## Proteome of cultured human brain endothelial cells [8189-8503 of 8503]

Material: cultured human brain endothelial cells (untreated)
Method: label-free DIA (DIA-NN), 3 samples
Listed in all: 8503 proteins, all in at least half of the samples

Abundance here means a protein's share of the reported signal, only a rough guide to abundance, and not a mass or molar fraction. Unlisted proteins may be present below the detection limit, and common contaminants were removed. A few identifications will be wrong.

Symbol	Accession	Protein name	Amount (ppm)	Seen in
MINDY2	Q8NBR6	Ubiquitin carboxyl-terminal hydrolase MINDY-2	1.1	3/3
FAM219B	Q5XKK7	Protein FAM219B	1.1	3/3
RNF130	Q86XS8	E3 ubiquitin-protein ligase RNF130	1.1	3/3
TXNRD3	Q86VQ6	Thioredoxin reductase 3	1.1	2/3
RNF144B	Q7Z419	E3 ubiquitin-protein ligase RNF144B	1.1	3/3
TP53	P04637	Cellular tumor antigen p53	1.1	3/3
FCHO1	O14526	F-BAR domain only protein 1	1.1	3/3
AZI2	Q9H6S1	5-azacytidine-induced protein 2	1.1	3/3
YAE1	Q9NRH1	Protein YAE1 homolog	1.1	3/3
RHBDD3	Q9Y3P4	Rhomboid domain-containing protein 3	1.1	3/3
LIFR	P42702	Leukemia inhibitory factor receptor	1	3/3
FKBPL	Q9UIM3	FK506-binding protein-like	1	3/3
WWOX	Q9NZC7	WW domain-containing oxidoreductase	1	3/3
LARP6	Q9BRS8	La-related protein 6	1	3/3
IFT43	Q96FT9	Intraflagellar transport protein 43 homolog	1	3/3
ZNF865	P0CJ78	Zinc finger protein 865	1	3/3
ANKRD10	Q9NXR5	Ankyrin repeat domain-containing protein 10	1	3/3
SLC25A25	Q6KCM7	Mitochondrial adenyl nucleotide antiporter SLC25A25	1	2/3
MEIS1/MEIS2	O00470	Homeobox protein Meis1	1	2/3
ZNF189	O75820	Zinc finger protein 189	1	2/3
CEP128	Q6ZU80	Centrosomal protein of 128 kDa	1	3/3
ARID4A	P29374	AT-rich interactive domain-containing protein 4A	1	3/3
GLDC	P23378	Glycine dehydrogenase (decarboxylating), mitochondrial	1	3/3
MYH15	Q9Y2K3	Myosin-15	1	3/3
SNTB1	Q13884	Beta-1-syntrophin	1	3/3
CDCA5	Q96FF9	Sororin	1	3/3
NFIL3	Q16649	Nuclear factor interleukin-3-regulated protein	1	3/3
KALRN	O60229	Kalirin	1	2/3
TIMELESS	Q9UNS1	Protein timeless homolog	1	3/3
HSPBAP1	Q96EW2	HSPB1-associated protein 1	1	3/3
CRCP	O75575	DNA-directed RNA polymerase III subunit RPC9	1	3/3
CGAS	Q8N884	Cyclic GMP-AMP synthase	1	3/3
TRDMT1	O14717	tRNA (cytosine(38)-C(5))-methyltransferase	1	3/3
EPC2	Q52LR7	Enhancer of polycomb homolog 2	1	3/3
KMT2B	Q9UMN6	Histone-lysine N-methyltransferase 2B	1	3/3
CEP135	Q66GS9	Centrosomal protein of 135 kDa	1	3/3
KIFC3	Q9BVG8	Kinesin-like protein KIFC3	1	3/3
FANCA	O15360	Fanconi anemia group A protein	1	3/3
CEND1	Q8N111	Cell cycle exit and neuronal differentiation protein 1	0.99	3/3
LAMC2	Q13753	Laminin subunit gamma-2	0.99	3/3
ADAMTSL4	Q6UY14	ADAMTS-like protein 4	0.98	2/3
ZNF503	Q96F45	Zinc finger protein 503	0.97	3/3
LMTK2	Q8IWU2	Serine/threonine-protein kinase LMTK2	0.97	3/3
WDFY2	Q96P53	WD repeat and FYVE domain-containing protein 2	0.97	2/3
PLA1A	Q53H76	Phospholipase A1 member A	0.97	2/3
ENC1	O14682	Ectoderm-neural cortex protein 1	0.97	3/3
APLF	Q8IW19	Aprataxin and PNK-like factor	0.96	3/3
C4orf33	Q8N1A6	UPF0462 protein C4orf33	0.96	3/3
TRAF3IP1	Q8TDR0	TRAF3-interacting protein 1	0.96	2/3
AREL1	O15033	Apoptosis-resistant E3 ubiquitin protein ligase 1	0.96	3/3
CFAP97	Q9P2B7	Cilia- and flagella-associated protein 97	0.95	3/3
SMIM7	Q9BQ49	Small integral membrane protein 7	0.95	3/3
CTDSPL	O15194	CTD small phosphatase-like protein	0.95	3/3
MLLT10	P55197	Protein AF-10	0.94	3/3
FOXO3	O43524	Forkhead box protein O3	0.94	3/3
TRIM37	O94972	E3 ubiquitin-protein ligase TRIM37	0.94	3/3
CTC1	Q2NKJ3	CST complex subunit CTC1	0.94	3/3
USP53	Q70EK8	Ubiquitin carboxyl-terminal hydrolase 53	0.94	3/3
NPR1	P16066	Atrial natriuretic peptide receptor 1	0.94	3/3
ZNF654	Q8IZM8	Zinc finger protein 654	0.93	3/3
ZBTB9	Q96C00	Zinc finger and BTB domain-containing protein 9	0.93	3/3
PAPLN	O95428	Papilin	0.93	3/3
REX1BD	Q96EN9	Required for excision 1-B domain-containing protein	0.93	3/3
BMP4	P12644	Bone morphogenetic protein 4	0.93	3/3
ZNF217	O75362	Zinc finger protein 217	0.93	3/3
MCRIP2	Q9BUT9	MAPK regulated corepressor interacting protein 2	0.92	3/3
SAMTOR	Q1RMZ1	S-adenosylmethionine sensor upstream of mTORC1	0.92	3/3
ARRDC3	Q96B67	Arrestin domain-containing protein 3	0.92	3/3
NCOA2	Q15596	Nuclear receptor coactivator 2	0.92	3/3
PARD3B	Q8TEW8	Partitioning defective 3 homolog B	0.92	3/3
CCP110	O43303	Centriolar coiled-coil protein of 110 kDa	0.91	3/3
FAM118A	Q9NWS6	Protein FAM118A	0.91	3/3
RBL1	P28749	Retinoblastoma-like protein 1	0.91	3/3
OMA1	Q96E52	Metalloendopeptidase OMA1, mitochondrial	0.9	3/3
STAP2	Q9UGK3	Signal-transducing adaptor protein 2	0.9	2/3
DGCR2	P98153	Integral membrane protein DGCR2/IDD	0.9	3/3
BARGIN/SH3BP1	Q6ZT62	Bargin	0.9	3/3
SANBR	Q6NSI8	SANT and BTB domain regulator of class switch recombination	0.89	3/3
NCAM2	O15394	Neural cell adhesion molecule 2	0.89	2/3
ZNF195	O14628	Zinc finger protein 195	0.89	3/3
CHST1	O43916	Carbohydrate sulfotransferase 1	0.88	2/3
ZNF526	Q8TF50	Zinc finger protein 526	0.88	3/3
IFT46	Q9NQC8	Intraflagellar transport protein 46 homolog	0.88	3/3
ADPRM	Q3LIE5	Manganese-dependent ADP-ribose/CDP-alcohol diphosphatase	0.88	3/3
ZNF280D	Q6N043	Zinc finger protein 280D	0.88	3/3
KANSL2	Q9H9L4	KAT8 regulatory NSL complex subunit 2	0.87	3/3
NGRN	Q9NPE2	Neugrin	0.87	3/3
PPIP5K1	Q6PFW1	Inositol hexakisphosphate and diphosphoinositol-pentakisphosphate kinase 1	0.87	3/3
TOMM7	Q9P0U1	Mitochondrial import receptor subunit TOM7 homolog	0.87	2/3
AGAP1	Q9UPQ3	Arf-GAP with GTPase, ANK repeat and PH domain-containing protein 1	0.87	3/3
ASXL1	Q8IXJ9	Polycomb group protein ASXL1	0.87	3/3
GID4	Q8IVV7	Glucose-induced degradation protein 4 homolog	0.86	3/3
ARMC7	Q9H6L4	Armadillo repeat-containing protein 7	0.86	3/3
TMEM135	Q86UB9	Transmembrane protein 135	0.85	3/3
PAOX	Q6QHF9	Peroxisomal N(1)-acetyl-spermine/spermidine oxidase	0.85	3/3
NPHP4	O75161	Nephrocystin-4	0.85	2/3
SMPDL3B	Q92485	Acid sphingomyelinase-like phosphodiesterase 3b	0.85	2/3
ZNF324	O75467	Zinc finger protein 324A	0.85	2/3
HEXD	Q8WVB3	Hexosaminidase D	0.85	2/3
CD302	Q8IX05	CD302 antigen	0.85	3/3
SLC37A1	P57057	Glucose-6-phosphate exchanger SLC37A1	0.84	3/3
LYSMD1	Q96S90	LysM and putative peptidoglycan-binding domain-containing protein 1	0.84	3/3
PRICKLE2	Q7Z3G6	Prickle-like protein 2	0.84	2/3
NRK	Q7Z2Y5	Nik-related protein kinase	0.84	2/3
CBX4	O00257	E3 SUMO-protein ligase CBX4	0.84	3/3
CRY2	Q49AN0	Cryptochrome-2	0.84	3/3
ACCS	Q96QU6	1-aminocyclopropane-1-carboxylate synthase-like protein 1	0.83	2/3
FZD8	Q9H461	Frizzled-8	0.83	3/3
DHRS9	Q9BPW9	Dehydrogenase/reductase SDR family member 9	0.83	2/3
ELK4	P28324	ETS domain-containing protein Elk-4	0.83	3/3
ZNF276	Q8N554	Zinc finger protein 276	0.83	3/3
SLC67A1	Q96BI1	Solute carrier family 67 member A1	0.82	2/3
IFI44	Q8TCB0	Interferon-induced protein 44	0.82	3/3
IFT80	Q9P2H3	Intraflagellar transport protein 80 homolog	0.82	3/3
SYDE1	Q6ZW31	Rho GTPase-activating protein SYDE1	0.82	3/3
ACP5	P13686	Tartrate-resistant acid phosphatase type 5	0.82	3/3
ZC3H3	Q8IXZ2	Zinc finger CCCH domain-containing protein 3	0.82	3/3
FBXL2	Q9UKC9	F-box/LRR-repeat protein 2	0.81	3/3
DIP2C	Q9Y2E4	Disco-interacting protein 2 homolog C	0.81	3/3
RESF1	Q9HCM1	Retroelement silencing factor 1	0.81	3/3
TMEM134	Q9H6X4	Transmembrane protein 134	0.81	3/3
USP30	Q70CQ3	Ubiquitin carboxyl-terminal hydrolase 30	0.8	3/3
COQ2	Q96H96	4-hydroxybenzoate polyprenyltransferase, mitochondrial	0.8	3/3
HJURP	Q8NCD3	Holliday junction recognition protein	0.8	3/3
ACBD7	Q8N6N7	Acyl-CoA-binding domain-containing protein 7	0.79	3/3
BCL6B	Q8N143	B-cell CLL/lymphoma 6 member B protein	0.79	3/3
RAD18	Q9NS91	E3 ubiquitin-protein ligase RAD18	0.78	3/3
REPS2	Q8NFH8	RalBP1-associated Eps domain-containing protein 2	0.78	2/3
WDR62	O43379	WD repeat-containing protein 62	0.78	3/3
IGFBP3	P17936	Insulin-like growth factor-binding protein 3	0.78	2/3
PLEKHG3	A1L390	Pleckstrin homology domain-containing family G member 3	0.77	3/3
CNKSR3	Q6P9H4	Connector enhancer of kinase suppressor of ras 3	0.77	3/3
TOB2	Q14106	Protein Tob2	0.77	3/3
MTG2	Q9H4K7	Mitochondrial ribosome-associated GTPase 2	0.77	3/3
ENTPD7	Q9NQZ7	Ectonucleoside triphosphate diphosphohydrolase 7	0.77	3/3
NDFIP2	Q9NV92	NEDD4 family-interacting protein 2	0.77	3/3
TPRN	Q4KMQ1	Taperin	0.77	3/3
USP35	Q9P2H5	Ubiquitin carboxyl-terminal hydrolase 35	0.77	3/3
SLC5A3	P53794	Sodium/myo-inositol cotransporter	0.76	2/3
TICAM1	Q8IUC6	TIR domain-containing adapter molecule 1	0.76	3/3
FBLN7	Q53RD9	Fibulin-7	0.75	2/3
TOPORS	Q9NS56	E3 ubiquitin-protein ligase Topors	0.75	3/3
LRIG2	O94898	Leucine-rich repeats and immunoglobulin-like domains protein 2	0.75	3/3
ADCY9	O60503	Adenylate cyclase type 9	0.75	3/3
ZBTB7B	O15156	Zinc finger and BTB domain-containing protein 7B	0.75	3/3
KLHL8	Q9P2G9	Kelch-like protein 8	0.75	3/3
NR1H2	P55055	Oxysterols receptor LXR-beta	0.75	3/3
ITGA4	P13612	Integrin alpha-4	0.75	2/3
PCDHGB4/PCDHGB5	Q9UN71	Protocadherin gamma-B4	0.74	3/3
IFNAR1	P17181	Interferon alpha/beta receptor 1	0.74	3/3
INO80D	Q53TQ3	INO80 complex subunit D	0.74	3/3
CDCA2	Q69YH5	Cell division cycle-associated protein 2	0.73	3/3
CHN2	P52757	Beta-chimaerin	0.73	3/3
CENPU	Q71F23	Centromere protein U	0.73	3/3
DYNC2I1	Q8WVS4	Cytoplasmic dynein 2 intermediate chain 1	0.72	3/3
ITPRIPL2	Q3MIP1	Inositol 1,4,5-trisphosphate receptor-interacting protein-like 2	0.72	2/3
HPS1	Q92902	BLOC-3 complex member HPS1	0.72	3/3
ZMAT5	Q9UDW3	Zinc finger matrin-type protein 5	0.72	2/3
SNAPC3	Q92966	snRNA-activating protein complex subunit 3	0.71	3/3
IL16	Q14005	Pro-interleukin-16	0.71	2/3
BUB1	O43683	Mitotic checkpoint serine/threonine-protein kinase BUB1	0.7	3/3
VAT1L	Q9HCJ6	Synaptic vesicle membrane protein VAT-1 homolog-like	0.7	2/3
MIGA1	Q8NAN2	Mitoguardin 1	0.69	3/3
FAP	Q12884	Prolyl endopeptidase FAP	0.69	2/3
PBX1	P40424	Pre-B-cell leukemia transcription factor 1	0.69	3/3
ATP7B	P35670	Copper-transporting ATPase 2	0.69	3/3
CCNC	P24863	Cyclin-C	0.68	3/3
ZSCAN18	Q8TBC5	Zinc finger and SCAN domain-containing protein 18	0.68	2/3
HOMEZ	Q8IX15	Homeobox and leucine zipper protein Homez	0.68	3/3
GJA5	P36382	Gap junction alpha-5 protein	0.68	2/3
PPFIBP2	Q8ND30	Liprin-beta-2	0.67	3/3
DIS3L	Q8TF46	DIS3-like exonuclease 1	0.67	3/3
TRAF5	O00463	TNF receptor-associated factor 5	0.66	2/3
ZNF277	Q9NRM2	Zinc finger protein 277	0.65	3/3
PXMP4	Q9Y6I8	Peroxisomal membrane protein 4	0.65	2/3
N4BP2L2	Q92802	NEDD4-binding protein 2-like 2	0.65	2/3
FAM124A	Q86V42	Protein FAM124A	0.65	3/3
FST	P19883	Follistatin	0.65	2/3
RAPGEF4	Q8WZA2	Rap guanine nucleotide exchange factor 4	0.64	2/3
N4BP2	Q86UW6	NEDD4-binding protein 2	0.64	2/3
SMAD6	O43541	Mothers against decapentaplegic homolog 6	0.64	3/3
MBTD1	Q05BQ5	MBT domain-containing protein 1	0.63	3/3
PDE4B	Q07343	3',5'-cyclic-AMP phosphodiesterase 4B	0.63	3/3
HACD4	Q5VWC8	Very-long-chain (3R)-3-hydroxyacyl-CoA dehydratase 4	0.63	2/3
KCNMA1	Q12791	Calcium-activated potassium channel subunit alpha-1	0.63	2/3
SMARCD3	Q6STE5	SWI/SNF-related matrix-associated actin-dependent regulator of chromatin subfamily D member 3	0.62	3/3
ACAP3	Q96P50	Arf-GAP with coiled-coil, ANK repeat and PH domain-containing protein 3	0.62	3/3
FUOM	A2VDF0	Fucose mutarotase	0.61	2/3
ASNSD1	Q9NWL6	Asparagine synthetase domain-containing protein 1	0.61	2/3
PTPRS	Q13332	Receptor-type tyrosine-protein phosphatase S	0.61	3/3
LYPD1	Q8N2G4	Ly6/PLAUR domain-containing protein 1	0.61	3/3
MMS22L	Q6ZRQ5	Protein MMS22-like	0.6	3/3
ZCCHC7	Q8N3Z6	Zinc finger CCHC domain-containing protein 7	0.6	3/3
FIRRM	Q9NSG2	FIGNL1-interacting regulator of recombination and mitosis	0.6	2/3
TSPYL4	Q9UJ04	Testis-specific Y-encoded-like protein 4	0.6	3/3
LMBRD2	Q68DH5	G-protein coupled receptor-associated protein LMBRD2	0.6	2/3
UBOX5	O94941	RING finger protein 37	0.59	2/3
KLHL21	Q9UJP4	Kelch-like protein 21	0.59	2/3
ZNF407	Q9C0G0	Zinc finger protein 407	0.59	3/3
BLZF1	Q9H2G9	Golgin-45	0.59	3/3
ADSS1	Q8N142	Adenylosuccinate synthetase isozyme 1	0.58	2/3
DNAH8	Q96JB1	Dynein axonemal heavy chain 8	0.58	2/3
GPRIN3	Q6ZVF9	G protein-regulated inducer of neurite outgrowth 3	0.58	2/3
A4GALT	Q9NPC4	Lactosylceramide 4-alpha-galactosyltransferase	0.58	2/3
GJC1	P36383	Gap junction gamma-1 protein	0.56	2/3
DENND5B	Q6ZUT9	DENN domain-containing protein 5B	0.56	3/3
RNF6	Q9Y252	E3 ubiquitin-protein ligase RNF6	0.56	3/3
EPS8L1	Q8TE68	Epidermal growth factor receptor kinase substrate 8-like protein 1	0.55	2/3
ABCB1	P08183	ATP-dependent translocase ABCB1	0.55	2/3
SLC22A4	Q9H015	Solute carrier family 22 member 4	0.55	3/3
SREBF2	Q12772	Sterol regulatory element-binding protein 2	0.55	3/3
IGF1	P05019	Insulin-like growth factor 1	0.54	2/3
ADAMTS12	P58397	A disintegrin and metalloproteinase with thrombospondin motifs 12	0.54	3/3
SOWAHC	Q53LP3	Ankyrin repeat domain-containing protein SOWAHC	0.54	3/3
SEMA3G	Q9NS98	Semaphorin-3G	0.53	2/3
SESN1	Q9Y6P5	Sestrin-1	0.53	2/3
UHMK1	Q8TAS1	Serine/threonine-protein kinase Kist	0.53	2/3
IPMK	Q8NFU5	Inositol polyphosphate multikinase	0.53	2/3
CPEB4	Q17RY0	Cytoplasmic polyadenylation element-binding protein 4	0.52	2/3
ZFYVE28	Q9HCC9	Lateral signaling target protein 2 homolog	0.52	3/3
IL15RA	Q13261	Interleukin-15 receptor subunit alpha	0.52	3/3
SKI	P12755	Ski oncogene	0.52	2/3
RUBCN	Q92622	Run domain Beclin-1-interacting and cysteine-rich domain-containing protein	0.51	2/3
TMEM62	Q0P6H9	Transmembrane protein 62	0.51	3/3
CDKN2B	P42772	Cyclin-dependent kinase 4 inhibitor B	0.51	2/3
METAP1D	Q6UB28	Methionine aminopeptidase 1D, mitochondrial	0.51	2/3
PTPN18	Q99952	Tyrosine-protein phosphatase non-receptor type 18	0.5	3/3
DCLK1	O15075	Serine/threonine-protein kinase DCLK1	0.5	2/3
LIPT1	Q9Y234	Lipoyl amidotransferase LIPT1, mitochondrial	0.5	2/3
COA8	Q96IL0	Cytochrome c oxidase assembly factor 8	0.5	2/3
SSBP2	P81877	Single-stranded DNA-binding protein 2	0.5	3/3
RCBTB2	O95199	RCC1 and BTB domain-containing protein 2	0.5	3/3
ABHD17A	Q96GS6	Alpha/beta hydrolase domain-containing protein 17A	0.49	2/3
UBE2Q2	Q8WVN8	Ubiquitin-conjugating enzyme E2 Q2	0.49	2/3
CDKN1C	P49918	Cyclin-dependent kinase inhibitor 1C	0.49	2/3
TRIM2	Q9C040	Tripartite motif-containing protein 2	0.49	2/3
TNFRSF14	Q92956	Tumor necrosis factor receptor superfamily member 14	0.48	2/3
PCDHGA4	Q9Y5G9	Protocadherin gamma-A4	0.48	2/3
TFAP4	Q01664	Transcription factor AP-4	0.48	2/3
CHST11	Q9NPF2	Carbohydrate sulfotransferase 11	0.48	2/3
NLGN4Y	Q8NFZ3	Neuroligin-4, Y-linked	0.47	2/3
WHR1	P49842	Winged helix repair factor 1	0.47	2/3
SIRT7	Q9NRC8	NAD-dependent protein deacetylase sirtuin-7	0.47	3/3
ABHD17C	Q6PCB6	Alpha/beta hydrolase domain-containing protein 17C	0.47	3/3
OPLAH	O14841	5-oxoprolinase	0.47	2/3
VEGFC	P49767	Vascular endothelial growth factor C	0.47	2/3
STK17B	O94768	Serine/threonine-protein kinase 17B	0.46	3/3
ARSJ	Q5FYB0	Arylsulfatase J	0.46	3/3
ALDH8A1	Q9H2A2	2-aminomuconic semialdehyde dehydrogenase	0.46	2/3
MID2	Q9UJV3	Probable E3 ubiquitin-protein ligase MID2	0.46	3/3
LACC1	Q8IV20	Purine nucleoside phosphorylase LACC1	0.46	2/3
FAM78A	Q5JUQ0	Protein FAM78A	0.45	3/3
SH3BP5L	Q7L8J4	SH3 domain-binding protein 5-like	0.45	2/3
ABI3BP	Q7Z7G0	Target of Nesh-SH3	0.45	2/3
STX1A	Q16623	Syntaxin-1A	0.45	3/3
ZNF697	Q5TEC3	Zinc finger protein 697	0.44	3/3
BBC3	Q9BXH1	Bcl-2-binding component 3, isoforms 1/2	0.44	2/3
ZNF146	Q15072	Zinc finger protein OZF	0.44	2/3
MARK1	Q9P0L2	Serine/threonine-protein kinase MARK1	0.44	2/3
BCL2L11	O43521	Bcl-2-like protein 11	0.43	2/3
HACD1	B0YJ81	Very-long-chain (3R)-3-hydroxyacyl-CoA dehydratase 1	0.43	2/3
FHIT	P49789	Bis(5'-adenosyl)-triphosphatase	0.43	3/3
POLL	Q9UGP5	DNA polymerase lambda	0.43	3/3
SYNPO2	Q9UMS6	Synaptopodin-2	0.43	3/3
EFNB3	Q15768	Ephrin-B3	0.42	3/3
ADNP2	Q6IQ32	Activity-dependent neuroprotector homeobox protein 2	0.42	3/3
IQCB1	Q15051	IQ calmodulin-binding motif-containing protein 1	0.42	2/3
SDC4	P31431	Syndecan-4	0.41	2/3
RTL10	Q7L3V2	Protein Bop	0.41	2/3
MRNIP	Q6NTE8	MRN complex-interacting protein	0.41	2/3
HIVEP1	P15822	Zinc finger protein 40	0.41	3/3
GTDC1	Q4AE62	tRNA-queuosine alpha-mannosyltransferase	0.4	2/3
ATP6V0A4	Q9HBG4	V-type proton ATPase 116 kDa subunit a 4	0.4	2/3
MAPDA	Q6DHV7	N6-Methyl-AMP deaminase	0.4	2/3
KIAA1549	Q9HCM3	UPF0606 protein KIAA1549	0.4	3/3
ZNF267	Q14586	Zinc finger protein 267	0.4	3/3
ENTPD4	Q9Y227	Ectonucleoside triphosphate diphosphohydrolase 4	0.4	2/3
CHST3	Q7LGC8	Carbohydrate sulfotransferase 3	0.39	2/3
PTPDC1	A2A3K4	Protein tyrosine phosphatase domain-containing protein 1	0.39	2/3
ING2	Q9H160	Inhibitor of growth protein 2	0.38	2/3
WBP1L	Q9NX94	WW domain binding protein 1-like	0.38	2/3
SFR1	Q86XK3	Swi5-dependent recombination DNA repair protein 1 homolog	0.37	2/3
CLIC3	O95833	Chloride intracellular channel protein 3	0.37	2/3
TGFB2	P61812	Transforming growth factor beta-2 proprotein	0.36	2/3
ALPK3	Q96L96	Alpha-protein kinase 3	0.36	2/3
SPNS2	Q8IVW8	Sphingosine-1-phosphate transporter SPNS2	0.36	2/3
SLC25A26	Q70HW3	Mitochondrial S-adenosylmethionine carrier protein	0.34	2/3
OTUD1	Q5VV17	OTU domain-containing protein 1	0.34	2/3
PCDHB13	Q9Y5F0	Protocadherin beta-13	0.34	2/3
LRRC8B	Q6P9F7	Volume-regulated anion channel subunit LRRC8B	0.34	2/3
CTDSP2	O14595	Carboxy-terminal domain RNA polymerase II polypeptide A small phosphatase 2	0.33	2/3
NR3C2	P08235	Mineralocorticoid receptor	0.33	3/3
FICD	Q9BVA6	Protein adenylyltransferase FICD	0.33	2/3
TMEM143	Q96AN5	Transmembrane protein 143	0.33	2/3
ATP2B2	Q01814	Plasma membrane calcium-transporting ATPase 2	0.32	2/3
TATDN2	Q93075	3'-5' RNA nuclease TATDN2	0.31	3/3
RASA4	O43374	Ras GTPase-activating protein 4	0.31	3/3
DISC1	Q9NRI5	Disrupted in schizophrenia 1 protein	0.31	3/3
ATL1	Q8WXF7	Atlastin-1	0.3	2/3
EMILIN2	Q9BXX0	EMILIN-2	0.29	2/3
CA8	P35219	Carbonic anhydrase-related protein	0.28	2/3
CKAP2L	Q8IYA6	Cytoskeleton-associated protein 2-like	0.27	2/3
SCUBE1	Q8IWY4	Signal peptide, CUB and EGF-like domain-containing protein 1	0.26	2/3
RASGRP3	Q8IV61	Ras guanyl-releasing protein 3	0.26	2/3
ADCY7	P51828	Adenylate cyclase type 7	0.23	2/3
PLXNB3	Q9ULL4	Plexin-B3	0.23	2/3
WDR25	Q64LD2	WD repeat-containing protein 25	0.22	2/3
CPT1C	Q8TCG5	Palmitoyl thioesterase CPT1C	0.22	2/3
SYBU	Q9NX95	Syntabulin	0.21	2/3
NOS1AP	O75052	Carboxyl-terminal PDZ ligand of neuronal nitric oxide synthase protein	0.19	2/3
PELI2	Q9HAT8	E3 ubiquitin-protein ligase pellino homolog 2	0.19	2/3
CLMP	Q9H6B4	CXADR-like membrane protein	0.19	2/3
SMIM11	P58511	Small integral membrane protein 11	0.17	2/3
E2F3	O00716	Transcription factor E2F3	0.17	2/3
DTX3	Q8N9I9	Probable E3 ubiquitin-protein ligase DTX3	0.17	2/3